ggt2 – Glutathione hydrolase proenzyme, Burkholderia cenocepacia

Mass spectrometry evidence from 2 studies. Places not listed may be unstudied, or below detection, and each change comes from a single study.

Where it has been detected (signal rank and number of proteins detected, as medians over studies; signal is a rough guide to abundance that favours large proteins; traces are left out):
• cultured cells: #580 of 2200 (2 studies, 480 to 680)

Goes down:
• pglL deletion vs wild type [Burkholderia cenocepacia K56-2 whole cells grown in LB]: 1.8-fold (n=5)
• OGC deletion vs wild type [Burkholderia cenocepacia K56-2 whole cells grown in LB]: 2-fold (n=5)
• pglL and OGC double deletion vs wild type [Burkholderia cenocepacia K56-2 whole cells grown in LB]: 1.8-fold (n=5)